Title: Ldhal6b – L-lactate dehydrogenase, Rattus norvegicus

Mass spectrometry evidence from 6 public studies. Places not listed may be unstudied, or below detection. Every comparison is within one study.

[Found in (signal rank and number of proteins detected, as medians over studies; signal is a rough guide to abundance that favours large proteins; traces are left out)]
- skeletal muscle; no. 200 of 3400 (1 study)
- spermatids; no. 260 of 4200 (1 study)
- spermatocytes; no. 290 of 4300 (1 study)
- NR8383 cells; no. 530 of 6000 (1 study)
- lung; no. 1400 of 5100 (1 study)
- cerebral cortex; no. 1300 of 3900 (1 study)
- Sertoli cells; no. 1400 of 4400 (1 study)
- kidney; no. 2400 of 5100 (1 study)
- testis; no. 2400 of 4400 (2 studies, 1700 to 3200)
- bone marrow mesenchymal stromal cells; no. 3500 of 7300 (1 study)

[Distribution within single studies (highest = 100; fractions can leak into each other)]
- skeletal muscle 100, lung 10, kidney 5, testis 3

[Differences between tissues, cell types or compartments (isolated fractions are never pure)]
- lung vs kidney — Rattus norvegicus — 1.9x higher (n=4)
- leg muscle vs kidney — Rattus norvegicus — 17x higher (n=4)